# pksL (Polyketide synthase PksL) in Bacillus subtilis

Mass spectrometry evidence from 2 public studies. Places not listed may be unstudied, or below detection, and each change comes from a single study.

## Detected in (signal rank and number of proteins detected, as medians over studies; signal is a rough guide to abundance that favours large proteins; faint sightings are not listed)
- pellicle biofilm: #430 of 2500 (1 study)
- spores: #1100 of 1800 (1 study)

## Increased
- pellicle biofilm of Bacillus subtilis NCIB 3610 | 20 h vs 8 h of biofilm growth | 2.5x (n=3)